**Sus scrofa A0A4X1VW71 – Glycerol-3-phosphate phosphatase**

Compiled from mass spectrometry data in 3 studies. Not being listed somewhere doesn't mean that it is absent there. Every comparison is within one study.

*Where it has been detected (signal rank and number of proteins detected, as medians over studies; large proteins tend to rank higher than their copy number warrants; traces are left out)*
* sperm	#640 of 1300 (1 study)
* vocal fold	#830 of 1600 (1 study)
* heart	#880 of 1400 (1 study)